# Escherichia coli entC, Isochorismate synthase EntC [P0AEJ2]

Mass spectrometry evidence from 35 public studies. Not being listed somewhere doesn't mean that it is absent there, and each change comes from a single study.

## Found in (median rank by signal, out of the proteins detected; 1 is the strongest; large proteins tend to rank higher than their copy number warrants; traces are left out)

cultured cells (Escherichia coli with Escherichia virus T7); rank 1100 of 2700 (1 study)
cultured cells; rank 1000 of 2000 (24 studies, middle half 550 to 1200)
SNU-C5 cells (Homo sapiens with Escherichia coli); rank 4700 of 9100 (1 study)

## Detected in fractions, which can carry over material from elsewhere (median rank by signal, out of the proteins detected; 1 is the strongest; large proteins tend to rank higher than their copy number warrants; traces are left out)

cultured cells, protein aggregates; rank 11 of 2400 (1 study)
cultured cells, soluble fraction; rank 120 of 2100 (1 study)
culture medium (Escherichia phage lambda with Escherichia coli); rank 260 of 1500 (1 study)
cultured cells, insoluble fraction; rank 350 of 2100 (1 study)
cultured cells, membranes; rank 370 of 1300 (1 study)

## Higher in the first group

fur deletion vs wild type, anaerobic growth [uropathogenic Escherichia coli CFT073 cells grown in MOPS glucose minimal medium]: 130× (n=3)
fur ryhB double deletion vs wild type, anaerobic growth [uropathogenic Escherichia coli CFT073 cells grown in MOPS glucose minimal medium]: 190× (n=3)
fur ryhB double deletion vs wild type, aerobic growth [uropathogenic Escherichia coli CFT073 cells grown in MOPS glucose minimal medium]: 30× (n=3)
fur deletion vs wild type, anaerobic growth [Escherichia coli K-12 MG1655 cells grown in MOPS glucose minimal medium]: 1500× (n=3); this study has 4 more such comparisons
90 min outgrowth vs stationary phase (0 min) [Escherichia coli K-12 cells growing in LB]: 7.9× (n=2)
early stationary phase vs exponential phase [Escherichia coli K-12 DH5α cells grown in M9LB medium]: 3.2× (n=3)
RNase digestion vs no RNase [OOPS interphase (protein-RNA adducts) from UV-cross-linked Escherichia coli cells]: 1.9× (n=4)
reduced CM-AMP1 (sub-lethal) vs untreated [Escherichia coli K-12 cultures]: 2.1× (n=5)
2,2'-dipyridyl (iron chelation) vs no chelator, in tusA deletion [Escherichia coli BW25113 cells grown anaerobically in LB with nitrate]: quantified only in ΔtusA + dipyridyl (n=3)
0.95 mM glyphosate from start (chronic) vs vehicle control [Escherichia coli K-12 MG1655 cultures in minimal medium]: 1.8× (n=3)
stationary phase (22 h) vs exponential phase (3 h) [Escherichia coli BLR(DE3) cells grown in Luria Bertani broth]: 8× (n=5)
tolC ybjP double deletion vs wild type, exponential phase [Escherichia coli BW25113 cells grown in Mueller Hinton broth, exponential phase]: 2.3× (n=3)
EPEC-0 infection (2 h) vs uninfected [human SNU-C5 colorectal cancer cells]: 6.5× (n=2)
EPEC-2 infection (2 h) vs uninfected [human SNU-C5 colorectal cancer cells]: 24× (n=2)
EPEC-1 TirAA infection (2 h) vs uninfected [human SNU-C5 colorectal cancer cells]: 41× (n=2)

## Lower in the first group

editing-deficient IleRS vs wild-type IleRS, both with clpB deletion and valine added [Escherichia coli K-12 cells]: 7.1× (n=4)
editing-deficient IleRS vs wild-type IleRS, both with clpB deletion and norvaline added [Escherichia coli K-12 cells]: 7.8× (n=4)
valine added vs no addition, editing-deficient IleRS with clpB deletion [Escherichia coli K-12 cells]: 5.2× (n=4)
norvaline added vs no addition, editing-deficient IleRS with clpB deletion [Escherichia coli K-12 cells]: 6.3× (n=4); this study has 2 more such comparisons
carbon starvation (4 h in M9 salts without carbon) vs exponential growth in LB [Escherichia coli K-12 cultures grown in LB]: 5.8× (n=2)
exponential phase vs lag phase [Escherichia coli K-12 DH5α cells grown in M9LB medium]: 2× (n=3)
nitroxoline-resistant mutant M1 vs wild type [Escherichia coli ATCC 25922 grown to early stationary phase in Mueller-Hinton broth]: 1.7× (n=4)
nitroxoline-resistant mutant M7 vs wild type [Escherichia coli ATCC 25922 grown to early stationary phase in Mueller-Hinton broth]: 2.1× (n=4)
nitroxoline-resistant mutant M10 vs wild type [Escherichia coli ATCC 25922 grown to early stationary phase in Mueller-Hinton broth]: 2.2× (n=4)
lon E240K suppressor vs rnpA49 parent, both at 40 C [Escherichia coli K-12 MG1655 cultures]: 2.5× (n=2)
corramycin (0.125x MIC) vs DMSO [Escherichia coli ATCC 25922 cells grown in LB to early stationary phase]: 3.1× (n=4)
Resc4 expression vs natural metC expression [soluble fraction of E. coli delta metC cells grown in minimal medium to stationary phase]: 4.9× (n=3)

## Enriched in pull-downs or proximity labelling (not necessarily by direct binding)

DXPS-ABP 1 adduct pull-down vs biotin control [pull-downs from Escherichia coli MG1655 lysate with immobilized DXPS-ABP 1 adducts]: 2× (n=3, technical repeats)